**Canis lupus BST2, Bone marrow stromal antigen 2 type 2**

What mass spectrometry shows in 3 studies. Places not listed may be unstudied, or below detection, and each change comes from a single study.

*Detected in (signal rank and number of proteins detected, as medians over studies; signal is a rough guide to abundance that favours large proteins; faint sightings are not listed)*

- MDCK cells (Canis lupus familiaris with Influenza A virus); no. 870 of 1300 (1 study)

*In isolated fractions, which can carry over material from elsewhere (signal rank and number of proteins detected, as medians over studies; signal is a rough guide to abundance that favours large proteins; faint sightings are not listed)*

- dog uterine stromal cells, extracellular vesicles; no. 400 of 2200 (1 study)
- cerebrospinal fluid, extracellular vesicles; no. 340 of 1300 (1 study)

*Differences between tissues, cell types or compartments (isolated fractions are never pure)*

- SEC fraction 3 vs SEC fraction 4 — pooled cerebrospinal fluid from dogs — 6.3-fold higher (n=3)
- SEC fraction 3 vs SEC fraction 5 — pooled cerebrospinal fluid from dogs — quantified only in SEC fraction 3 (n=3)